FDCSP, Follicular dendritic cell secreted peptide, Homo sapiens

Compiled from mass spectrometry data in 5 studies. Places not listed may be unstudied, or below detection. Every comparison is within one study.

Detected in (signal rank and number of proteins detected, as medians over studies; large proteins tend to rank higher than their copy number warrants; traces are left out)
  salivary gland stones  #24 of 190 (2 studies, 19 to 30)
  gingival crevicular fluid (Homo sapiens with microbial community)  #470 of 2500 (1 study)
  tear fluid  #1300 of 2700 (2 studies, 1100 to 1600)